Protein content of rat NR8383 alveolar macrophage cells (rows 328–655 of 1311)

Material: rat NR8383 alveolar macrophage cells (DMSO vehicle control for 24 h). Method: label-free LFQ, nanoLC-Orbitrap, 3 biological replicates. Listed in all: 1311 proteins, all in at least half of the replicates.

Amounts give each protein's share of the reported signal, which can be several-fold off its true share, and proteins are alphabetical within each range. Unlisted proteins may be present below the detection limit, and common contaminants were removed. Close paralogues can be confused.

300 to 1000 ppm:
Acaa1a/Acaa1b
Acad11
Acads
Acat1
Acsl1
Actg1
Aga
Ahcy
Akr7a2
Aldh1l1
Aldh3b1
Aldh4a1
Ap2b1
Arhgef1
Arhgef2
Asah1
Asns
Atl3
Atp2a2
Atp5po
Atp6v1c1
Bcat2
Bin2
Blvra
Cand1
Canx
Capn1
Capza2
Cat
Clta
Ctbs
Ctss
Cycs
Dad1
Dctn1
Dctn2
Ddb1
Dus3l
Efhd2
Eif2s1
Elob
Eno2
Ermp1
Erp29
Etf1
Fh
Fkbp4
Flnc
Galns
Glrx3
Gnb2
Gphn
Gsr
Gss
Gstp1
H1-4
Hadhb
Hdlbp
Hexa
Hnrnpa1
Hnrnpa3
Hnrnph2
Hpcal1
Hspa14
Htt
Idh3a
Idh3B
Ilk
Impdh2
Inpp5d
Jpt1
Kars1
Lnpep
Lpcat3
M6pr
Map1s
Mical1
Mif
Mlec
Myadm
Myo1c
Nap1l1
Ncf2
Niban1
Niban2
Nln
Nono
Nsf
Nup62
Oplah
Ostf1
P2rx4
Pacsin2
Pafah1b2
Pc
Pcyox1
Pcyt1a/Pcyt1b
Pdlim5
Pebp1
Pgp
Pitpna
Ppib
Ppp1cc
Psma3
Psma6
Psmb1
Psmb8
Psmc1
Psmc3
Psmc4
Psmd13
Psme1
Psme2
Rab11b/Rab11a
Rab1b
Rab2a
Rab5a
Raf1
Rpl24
Rpl27a
Rpl36
Rplp0
Rplp2
Rpn2
Rps11
Rps15a
Rps16
Rps19
Rps25
Rps4x
Sacm1l
Sec11a
Sec22b
Set
Sfxn3
Sgpl1
Slc3a2
Smc1a
Stk10
Stxbp2
Syncrip
Tbxas1
Tmpo
Tpm4
Tpt1
Tuba1c
Ube2n
Ube2v2
Ubqln1
Ubr4
Uso1
Vdac1
Wars1
Wipf1
Xpnpep1
Ybx1
Ywhah

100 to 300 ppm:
Aarsd1
Abhd14b
Acadvl
Acot2
Acox1
Acp2
Adk
Akr1b1
Alcam
Aldh3a2
Aldh6a1
Aldh7a1
Alox5
Amdhd2
Ap1m1
Ap2m1
Apeh
Arfip1
Arpc5
Asl
Atad3a
Atg7
Atp5f1c
Atp5mg
Atp5pb
Atp6v1f
Atxn10
Bcat1
Bid
Blmh
Cc2d1a
Chd5
Chp1
Cmpk1
Commd3
Copg1
Cox4i1
Cpt2
Ctbp1
Cyb5b
Cybc1
Dab2
Dlat
Dld
Dnajb11
Dnm1l
Dynlrb1
Echdc1
Edc4
Ehd3
Eif5b
Emd
Erap1
Etfdh
Fam136a
Farsa
Fbl
Fgr
Fubp1
Gdi1
Gfpt1
Git1
Glg1
Gsto1
Hint1
Hsd11b1
Hsd17b11
Hspe1
Hsph1
Icam1
Idh3g
Kidins220
Kif5b
Lgals3bp
Lipa
Lman1
Lrrfip1
Lyn
Map4
Mapre1
Mat2b
Mccc2
Mgst1
Mpst
Mthfd1
Mtpn
Myg1
Nceh1
Ncl
Nherf1
Nlrx1
Nmt1
Nploc4
Nucb1
Nucb2
Paics
Pcca
Pdia4
Pdlim4
Pgrmc2
Phyhd1
Pi4k2a
Pla2g15
Plaa
Plcg2
Ppp1r7
Preb
Prep
Prkcd
Prpf19
Psma7
Psmb2
Psmb3
Psmb9
Ptges3
Ptpn23
Purb
Pycr3
Rab35
Rad23b
Rbbp7
Rnpep
Rpl10a
Rpl23
Rpl23a
Rpl26
Rpl27
Rpl6
Rps10
Rps12
Rps18
Rps24
Rps27l/Rps27
Rtn3
Ruvbl1
S100a10
Samm50
Sars1
Sec13
Septin9
Slc11a1
Slc25a11
Slc25a3
Slc25a4
Smpdl3a
Snrnp200
Snrpb/Snrpn
Snx5
Spr
Srprb
Ssr4
St13
Stat5a
Stoml2
Stx12
Stx7
Tep1
Thop1
Tmed10
Tpp2
Trim28
Trim3
Tubb2a/Tubb2b
Twf1
Ube2z
Ufd1
Uqcrc2
Vamp3
Vav1
Vdac2
Xdh